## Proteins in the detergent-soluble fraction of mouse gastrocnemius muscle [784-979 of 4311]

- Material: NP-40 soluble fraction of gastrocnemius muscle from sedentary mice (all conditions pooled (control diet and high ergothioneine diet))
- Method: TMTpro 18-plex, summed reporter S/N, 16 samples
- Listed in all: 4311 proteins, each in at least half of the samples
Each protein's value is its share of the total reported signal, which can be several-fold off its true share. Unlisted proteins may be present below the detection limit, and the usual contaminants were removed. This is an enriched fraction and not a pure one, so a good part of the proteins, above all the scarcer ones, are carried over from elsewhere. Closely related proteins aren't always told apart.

| rank | gene | protein name | abundance (%) | annotated in |
| --- | --- | --- | --- | --- |
| 784 | Tpr | Nucleoprotein TPR | 0.029 | nucleus and nuclear pore complex |
| 785 | Mybph | Myosin-binding protein H | 0.029 |  |
| 786 | Ogt | UDP-N-acetylglucosamine--peptide N-acetylglucosaminyltransferase 110 kDa subunit | 0.029 | cytoplasm and nucleus |
| 787 | Camk2g | Calcium/calmodulin-dependent protein kinase type II subunit gamma | 0.029 | sarcoplasmic reticulum membrane |
| 788 | Clcn1 | Chloride channel protein 1 | 0.029 | cell membrane and sarcolemma |
| 789 | Uba6 | Ubiquitin-like modifier-activating enzyme 6 | 0.029 |  |
| 790 | Ndufa12 | NADH dehydrogenase [ubiquinone] 1 alpha subcomplex subunit 12 | 0.029 | mitochondrion |
| 791 | Rtcb | RNA-splicing ligase RtcB homolog | 0.029 | nucleus and cytoplasm |
| 792 | Map2k6 | Dual specificity mitogen-activated protein kinase kinase 6 | 0.029 | nucleus and cytoplasm |
| 793 | Ywhaz | 14-3-3 protein zeta/delta | 0.029 | cytoplasm and melanosome |
| 794 | Serpina1c | Alpha-1-antitrypsin 1-3 | 0.029 |  |
| 795 | Acsl3 | Fatty acid CoA ligase Acsl3 | 0.029 | mitochondrion and peroxisome |
| 796 | Dtna | Dystrobrevin alpha | 0.029 | cytoplasm and synapse |
| 797 | Tsg101 | Tumor susceptibility gene 101 protein | 0.029 | cytoplasm and early endosome membrane |
| 798 | Tbrg4 | FAST kinase domain-containing protein 4 | 0.029 | mitochondrion |
| 799 | Tbc1d1 | TBC1 domain family member 1 | 0.029 | nucleus |
| 800 | Farsb | Phenylalanine--tRNA ligase beta subunit | 0.029 | cytoplasm |
| 801 | Psma1 | Proteasome subunit alpha type-1 | 0.029 | cytoplasm and nucleus |
| 802 | Rab1a | Ras-related protein Rab-1A | 0.028 | Golgi and endoplasmic reticulum |
| 803 | Mvp | Major vault protein | 0.028 | cytoplasm and nucleus |
| 804 | Adprh | ADP-ribosylhydrolase ARH1 | 0.028 |  |
| 805 | Rps15 | Small ribosomal subunit protein uS19 | 0.028 | cytoplasm |
| 806 | Txn | Thioredoxin | 0.028 | nucleus and cytoplasm |
| 807 | Tppp3 | Tubulin polymerization-promoting protein family member 3 | 0.028 | cytoplasm and cytoskeleton |
| 808 | Pcyt2 | Ethanolamine-phosphate cytidylyltransferase | 0.028 |  |
| 809 | Hibadh | 3-hydroxyisobutyrate dehydrogenase, mitochondrial | 0.028 | mitochondrion |
| 810 | Capns1 | Calpain small subunit 1 | 0.028 | cytoplasm and cell membrane |
| 811 | Ppcs | Phosphopantothenate--cysteine ligase | 0.028 |  |
| 812 | Dpp9 | Dipeptidyl peptidase 9 | 0.028 | cytoplasm and cytosol |
| 813 | Coq9 | Ubiquinone biosynthesis protein COQ9, mitochondrial | 0.028 | mitochondrion |
| 814 | Ube2v1 | Ubiquitin-conjugating enzyme E2 variant 1 | 0.028 | nucleus |
| 815 | Ktn1 | Kinectin | 0.028 |  |
| 816 | Carns1 | Carnosine synthase 1 | 0.028 |  |
| 817 | Gpx1 | Glutathione peroxidase 1 | 0.028 | cytoplasm and mitochondrion |
| 818 | Ppm1b | Protein phosphatase 1B | 0.028 | cytoplasm and cytosol |
| 819 | Lum | Lumican | 0.028 | secreted and extracellular space |
| 820 | Ybx3 | Y-box-binding protein 3 | 0.028 | cytoplasm and nucleus |
| 821 | Uba3 | NEDD8-activating enzyme E1 catalytic subunit | 0.028 |  |
| 822 | Eif3b | Eukaryotic translation initiation factor 3 subunit B | 0.028 | cytoplasm and stress granule |
| 823 | Sf3b2 | Splicing factor 3B subunit 2 | 0.028 | nucleus |
| 824 | Arpc1a | Actin-related protein 2/3 complex subunit 1A | 0.028 | cytoplasm and cytoskeleton |
| 825 | Sypl2 | Synaptophysin-like protein 2 | 0.028 | membrane |
| 826 | Abhd11 | sn-1-specific diacylglycerol lipase ABHD11 | 0.028 | mitochondrion |
| 827 | Ndufa7 | NADH dehydrogenase [ubiquinone] 1 alpha subcomplex subunit 7 | 0.028 | mitochondrion |
| 828 | Nlrx1 | NLR family member X1 | 0.028 | mitochondrion |
| 829 | Bag3 | BAG family molecular chaperone regulator 3 | 0.028 | nucleus and cytoplasm |
| 830 | Slc12a2 | Solute carrier family 12 member 2 | 0.028 | basolateral cell membrane |
| 831 | Pgm2l1 | Glucose 1,6-bisphosphate synthase | 0.028 | cytoplasm and cytosol |
| 832 | Aimp1 | Aminoacyl tRNA synthase complex-interacting multifunctional protein 1 | 0.028 | nucleus and cytoplasm |
| 833 | Ndufb10 | NADH dehydrogenase [ubiquinone] 1 beta subcomplex subunit 10 | 0.028 | mitochondrion |
| 834 | Prpf8 | Pre-mRNA-processing-splicing factor 8 | 0.027 | nucleus |
| 835 | Akr1b8 | Aldose reductase-related protein 2 | 0.027 | cytoplasm |
| 836 | Srpra | Signal recognition particle receptor subunit alpha | 0.027 | endoplasmic reticulum |
| 837 | Ca2 | Carbonic anhydrase 2 | 0.027 | cytoplasm and cell membrane |
| 838 | Akap12 | A-kinase anchor protein 12 | 0.027 | cytoplasm and cytoskeleton |
| 839 | Tiprl | TIP41-like protein | 0.027 | cytoplasm |
| 840 | Akt2 | RAC-beta serine/threonine-protein kinase | 0.027 | cytoplasm and nucleus |
| 841 | Agpat3 | 1-acyl-sn-glycerol-3-phosphate acyltransferase gamma | 0.027 | endoplasmic reticulum and nucleus |
| 842 | Mat2b | Methionine adenosyltransferase 2 subunit beta | 0.027 |  |
| 843 | Ran | GTP-binding nuclear protein Ran | 0.027 | nucleus and cytoplasm |
| 844 | Paics | Bifunctional phosphoribosylaminoimidazole carboxylase/phosphoribosylaminoimidazole succinocarboxamide synthetase | 0.027 |  |
| 845 | Rab3gap2 | Rab3 GTPase-activating protein non-catalytic subunit | 0.027 | cytoplasm and endoplasmic reticulum |
| 846 | Psma5 | Proteasome subunit alpha type-5 | 0.027 | cytoplasm and nucleus |
| 847 | Sgca | Alpha-sarcoglycan | 0.027 | cell membrane and sarcolemma |
| 848 | Qdpr | Dihydropteridine reductase | 0.027 |  |
| 849 | Myh14 | Myosin-14 | 0.027 |  |
| 850 | Gfm2 | Ribosome-releasing factor 2, mitochondrial | 0.027 | mitochondrion |
| 851 | Septin2 | Septin-2 | 0.027 | cytoplasm and cytoskeleton |
| 852 | Rps27a | Ubiquitin-ribosomal protein eS31 fusion protein | 0.027 | cytoplasm and nucleus |
| 853 | Serpina1d | Alpha-1-antitrypsin 1-4 | 0.027 | secreted |
| 854 | Tnpo1 | Transportin-1 | 0.027 | cytoplasm and nucleus |
| 855 | Ube3c | Ubiquitin-protein ligase E3C | 0.027 |  |
| 856 | Atp5f1e | ATP synthase F(1) complex subunit epsilon, mitochondrial | 0.027 | mitochondrion |
| 857 | Appl1 | DCC-interacting protein 13-alpha | 0.027 | early endosome membrane and nucleus |
| 858 | Ube2o | (E3-independent) E2 ubiquitin-conjugating enzyme UBE2O | 0.027 | cytoplasm and nucleus |
| 859 | Emc1 | ER membrane protein complex subunit 1 | 0.027 | endoplasmic reticulum |
| 860 | Trip10 | Cdc42-interacting protein 4 | 0.027 | cytoplasm and cytoskeleton |
| 861 | Cmpk1 | UMP-CMP kinase | 0.027 | nucleus and cytoplasm |
| 862 | Ube2k | Ubiquitin-conjugating enzyme E2 K | 0.027 | cytoplasm |
| 863 | Dennd4c | DENN domain-containing protein 4C | 0.027 | cytoplasmic vesicle membrane and cell membrane |
| 864 | Cyrib | CYFIP-related Rac1 interactor B | 0.027 | membrane and mitochondrion |
| 865 | Map3k20 | Mitogen-activated protein kinase kinase kinase 20 | 0.027 | cytoplasm and nucleus |
| 866 | Ddx6 | Probable ATP-dependent RNA helicase DDX6 | 0.027 | cytoplasm and p-body |
| 867 | Stt3b | Dolichyl-diphosphooligosaccharide--protein glycosyltransferase subunit STT3B | 0.027 | endoplasmic reticulum |
| 868 | Gps1 | COP9 signalosome complex subunit 1 | 0.027 | cytoplasm and nucleus |
| 869 | Eif2s3y | Eukaryotic translation initiation factor 2 subunit 3, Y-linked | 0.026 |  |
| 870 | Rpl24 | Large ribosomal subunit protein eL24 | 0.026 | cytoplasm |
| 871 | Cap2 | Adenylyl cyclase-associated protein 2 | 0.026 | cell membrane |
| 872 | Sqor | Sulfide:quinone oxidoreductase, mitochondrial | 0.026 | mitochondrion |
| 873 | Ywhah | 14-3-3 protein eta | 0.026 | cytoplasm |
| 874 | Acyp1 | Acylphosphatase-1 | 0.026 |  |
| 875 | Ppp1cc | Serine/threonine-protein phosphatase PP1-gamma catalytic subunit | 0.026 | cytoplasm and nucleus |
| 876 | Arl6ip5 | PRA1 family protein 3 | 0.026 | endoplasmic reticulum and cell membrane |
| 877 | Ehd4 | EH domain-containing protein 4 | 0.026 | early endosome membrane and recycling endosome membrane |
| 878 | Calm2 | Calmodulin-2 | 0.026 | cytoplasm and cytoskeleton |
| 879 | Arpc2 | Actin-related protein 2/3 complex subunit 2 | 0.026 | cytoplasm and cytoskeleton |
| 880 | Kyat3 | Kynurenine--oxoglutarate transaminase 3 | 0.026 |  |
| 881 | Abcf3 | ATP-binding cassette sub-family F member 3 | 0.026 |  |
| 882 | Asb2 | Ankyrin repeat and SOCS box protein 2 | 0.026 | cytoplasm and cytoskeleton |
| 883 | Nqo2 | Ribosyldihydronicotinamide dehydrogenase [quinone] | 0.026 | cytoplasm |
| 884 | Tmx3 | Protein disulfide-isomerase TMX3 | 0.026 | endoplasmic reticulum |
| 885 | Sirt2 | NAD-dependent protein deacetylase sirtuin-2 | 0.026 | nucleus and cytoplasm |
| 886 | Ak2 | Adenylate kinase 2, mitochondrial | 0.026 | mitochondrion |
| 887 | Akr1a1 | Aldo-keto reductase family 1 member A1 | 0.026 | cytoplasm and cytosol |
| 888 | Flad1 | FAD synthase | 0.026 | cytoplasm |
| 889 | Snd1 | Staphylococcal nuclease domain-containing protein 1 | 0.026 | cytoplasm and nucleus |
| 890 | Bsg | Basigin | 0.026 | cell membrane and photoreceptor inner segment |
| 891 | Bckdha | 2-oxoisovalerate dehydrogenase subunit alpha | 0.026 |  |
| 892 | Klhl40 | Kelch-like protein 40 | 0.026 | cytoplasm and myofibril |
| 893 | Slc25a20 | Mitochondrial carnitine/acylcarnitine carrier protein | 0.026 | mitochondrion |
| 894 | Col6a3 | Collagen, type VI, alpha 3 | 0.026 |  |
| 895 | Prmt1 | Protein arginine N-methyltransferase 1 | 0.025 | nucleus and nucleoplasm |
| 896 | Cul4b | Cullin-4B | 0.025 | cytoplasm and nucleus |
| 897 | Aldh1a7 | Aldehyde dehydrogenase, cytosolic 1 | 0.025 | cytoplasm |
| 898 | Mapkapk2 | MAP kinase-activated protein kinase 2 | 0.025 | cytoplasm and nucleus |
| 899 | Gls | Glutaminase kidney isoform, mitochondrial | 0.025 | mitochondrion and cytoplasm |
| 900 | Gstm4 | Glutathione S-transferase Mu 4 | 0.025 | cytoplasm |
| 901 | Mlec | Malectin | 0.025 | endoplasmic reticulum |
| 902 | Aspn | Asporin | 0.025 | secreted and extracellular space |
| 903 | Pon2 | Serum paraoxonase/arylesterase 2 | 0.025 | membrane |
| 904 | Eif3i | Eukaryotic translation initiation factor 3 subunit I | 0.025 | cytoplasm |
| 905 | Eif2b3 | Eukaryotic translation initiation factor 2B, subunit 3 | 0.025 |  |
| 906 | Slk | STE20-like serine/threonine-protein kinase | 0.025 | cytoplasm |
| 907 | Eef1a1 | Elongation factor 1-alpha 1 | 0.025 | cytoplasm and nucleus |
| 908 | Mrps22 | Small ribosomal subunit protein mS22 | 0.025 | mitochondrion |
| 909 | Eif3h | Eukaryotic translation initiation factor 3 subunit H | 0.025 | cytoplasm |
| 910 | Tfam | Transcription factor A, mitochondrial | 0.025 | mitochondrion and nucleus |
| 911 | Pcbp2 | Poly(rC)-binding protein 2 | 0.025 | nucleus and cytoplasm |
| 912 | Ppp3ca | Protein phosphatase 3 catalytic subunit alpha | 0.025 | cytoplasm and cell membrane |
| 913 | Pfn2 | Profilin-2 | 0.025 | cytoplasm and cytoskeleton |
| 914 | Aldh7a1 | Alpha-aminoadipic semialdehyde dehydrogenase | 0.025 | cytoplasm and cytosol |
| 915 | Epb41 | Protein 4.1 | 0.025 | nucleus and cytoplasm |
| 916 | Ech1 | Delta(3,5)-Delta(2,4)-dienoyl-CoA isomerase, mitochondrial | 0.025 | mitochondrion and peroxisome |
| 917 | Drg2 | Developmentally-regulated GTP-binding protein 2 | 0.025 | nucleus and cytoplasm |
| 918 | Asl | Argininosuccinate lyase | 0.025 |  |
| 919 | Shmt2 | Serine hydroxymethyltransferase, mitochondrial | 0.025 | mitochondrion and cytoplasm |
| 920 | Psmb7 | Proteasome subunit beta type-7 | 0.024 | cytoplasm and nucleus |
| 921 | Alad | Delta-aminolevulinic acid dehydratase | 0.024 | cytoplasm and cytosol |
| 922 | Ppp2r2d | Serine/threonine-protein phosphatase 2A 55 kDa regulatory subunit B delta isoform | 0.024 | cytoplasm |
| 923 | Prxl2a | Peroxiredoxin-like 2A | 0.024 | cytoplasm and secreted |
| 924 | Hbs1l | HBS1-like protein | 0.024 | cytoplasm |
| 925 | Atp1b3 | Sodium/potassium-transporting ATPase subunit beta-3 | 0.024 | apical cell membrane and basolateral cell membrane |
| 926 | Spryd4 | SPRY domain-containing protein 4 | 0.024 |  |
| 927 | Ptcd3 | Small ribosomal subunit protein mS39 | 0.024 | mitochondrion |
| 928 | Fgg | Fibrinogen gamma chain | 0.024 | secreted |
| 929 | Anxa4 | Annexin A4 | 0.024 | zymogen granule membrane |
| 930 | Tsfm | Elongation factor Ts, mitochondrial | 0.024 | mitochondrion |
| 931 | Apoo | MICOS complex subunit Mic26 | 0.024 | mitochondrion and endoplasmic reticulum |
| 932 | Dctn4 | Dynactin subunit 4 | 0.024 | cytoplasm and cytoskeleton |
| 933 | Psmd5 | 26S proteasome non-ATPase regulatory subunit 5 | 0.024 |  |
| 934 | Myof | Myoferlin | 0.024 | cell membrane and nucleus |
| 935 | Atp1b2 | Sodium/potassium-transporting ATPase subunit beta-2 | 0.024 | cell membrane |
| 936 | Naxd | ATP-dependent (S)-NAD(P)H-hydrate dehydratase | 0.024 | mitochondrion |
| 937 | Khsrp | Far upstream element-binding protein 2 | 0.024 | nucleus and cytoplasm |
| 938 | Ndufb4 | NADH dehydrogenase [ubiquinone] 1 beta subcomplex subunit 4 | 0.024 | mitochondrion |
| 939 | Ppa2 | Inorganic pyrophosphatase 2, mitochondrial | 0.024 | mitochondrion |
| 940 | Ubr2 | E3 ubiquitin-protein ligase UBR2 | 0.024 | nucleus and chromosome |
| 941 | Prep | Prolyl endopeptidase | 0.024 | cytoplasm |
| 942 | Calu | Calumenin | 0.024 | endoplasmic reticulum and Golgi |
| 943 | Atp1b1 | Sodium/potassium-transporting ATPase subunit beta-1 | 0.024 | cell membrane and apical cell membrane |
| 944 | Auh | Methylglutaconyl-CoA hydratase, mitochondrial | 0.024 | mitochondrion |
| 945 | Dnpep | Aspartyl aminopeptidase | 0.024 | cytoplasm |
| 946 | Aldh1a1 | Aldehyde dehydrogenase 1A1 | 0.024 | cytoplasm and cytosol |
| 947 | Nceh1 | Neutral cholesterol ester hydrolase 1 | 0.024 | cell membrane and microsome |
| 948 | Eef1b | Elongation factor 1-beta | 0.024 |  |
| 949 | Gstp1 | Glutathione S-transferase P 1 | 0.024 | cytoplasm and mitochondrion |
| 950 | Psmb1 | Proteasome subunit beta type-1 | 0.024 | cytoplasm and nucleus |
| 951 | Fam162a | Protein FAM162A | 0.024 | mitochondrion |
| 952 | Ube2l3 | Ubiquitin-conjugating enzyme E2 L3 | 0.024 | nucleus and cytoplasm |
| 953 | Slc16a3 | Monocarboxylate transporter 4 | 0.024 | cell membrane and basolateral cell membrane |
| 954 | Fubp1 | Far upstream element-binding protein 1 | 0.023 | nucleus |
| 955 | Pdk1 | [Pyruvate dehydrogenase (acetyl-transferring)] kinase isozyme 1, mitochondrial | 0.023 | mitochondrion |
| 956 | Thnsl2 | Threonine synthase-like 2 | 0.023 |  |
| 957 | C1qbp | Complement component 1 Q subcomponent-binding protein, mitochondrial | 0.023 |  |
| 958 | Itga7 | Integrin alpha-7 | 0.023 | membrane |
| 959 | Itga6 | Integrin alpha-6 | 0.023 | cell membrane |
| 960 | Prmt5 | Protein arginine N-methyltransferase 5 | 0.023 |  |
| 961 | Xdh | Xanthine dehydrogenase/oxidase | 0.023 | cytoplasm and peroxisome |
| 962 | Psmd4 | 26S proteasome non-ATPase regulatory subunit 4 | 0.023 |  |
| 963 | Tmem33 | Transmembrane protein 33 | 0.023 | endoplasmic reticulum and melanosome |
| 964 | Cryz | Quinone oxidoreductase | 0.023 | cytoplasm |
| 965 | Zmpste24 | CAAX prenyl protease 1 homolog | 0.023 | endoplasmic reticulum and nucleus |
| 966 | Ppp6r3 | Serine/threonine-protein phosphatase 6 regulatory subunit 3 | 0.023 | cytoplasm and nucleus |
| 967 | Mfn2 | Mitofusin-2 | 0.023 | mitochondrion |
| 968 | Hist1h2bp | Histone H2B type 1-P | 0.023 | nucleus and chromosome |
| 969 | Lancl1 | Glutathione S-transferase LANCL1 | 0.023 | cytoplasm and cell membrane |
| 970 | Prpsap2 | Phosphoribosyl pyrophosphate synthase-associated protein 2 | 0.023 |  |
| 971 | Rap1b | Ras-related protein Rap-1b | 0.023 | cell membrane and cytoplasm |
| 972 | Pabpc1 | Polyadenylate-binding protein 1 | 0.023 | cytoplasm and stress granule |
| 973 | Uba2 | SUMO-activating enzyme subunit 2 | 0.023 | cytoplasm and nucleus |
| 974 | Fitm1 | Fat storage-inducing transmembrane protein 1 | 0.023 | endoplasmic reticulum |
| 975 | Timm44 | Mitochondrial import inner membrane translocase subunit TIM44 | 0.023 | mitochondrion |
| 976 | Acox1 | Peroxisomal acyl-coenzyme A oxidase 1 | 0.023 | peroxisome |
| 977 | Eif4a1 | Eukaryotic initiation factor 4A-I | 0.023 | cytoplasm and perinuclear region |
| 978 | Npl | N-acetylneuraminate lyase | 0.023 | cytoplasm |
| 979 | Pura | Transcriptional activator protein Pur-alpha | 0.023 | nucleus |